**Bacillus subtilis efeM (Iron uptake system component EfeM)**

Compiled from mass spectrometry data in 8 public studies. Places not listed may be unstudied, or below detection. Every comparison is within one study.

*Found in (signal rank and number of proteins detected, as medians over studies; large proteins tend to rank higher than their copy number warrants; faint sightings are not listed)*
- pellicle biofilm	rank 310 of 2500 (1 study)
- cultured cells	rank 460 of 1700 (7 studies, 160 to 550)

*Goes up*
- 20 h vs 8 h of biofilm growth [pellicle biofilm of Bacillus subtilis NCIB 3610]: 2.7x (n=3)

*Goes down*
- 3% ethanol (60 min) vs untreated [Bacillus subtilis PY79 wild-type cells]: 1.6x (n=3)
- 3% ethanol (60 min) vs untreated, in stressosome deletion strain [Bacillus subtilis PY79 cells with clean deletion of rsbRA-rsbS and all other stressosome components]: 2.5x (n=3)
- 3% ethanol (60 min) vs untreated, in rsbRA/rsbS stop-codon strain [Bacillus subtilis PY79 cells with stop codons in rsbRA and rsbS and deletion of other stressosome components]: 2.8x (n=3)
- ymcA deletion vs wild type, late exponential phase [Bacillus subtilis 168 cells grown in LB]: 1.5x (n=4)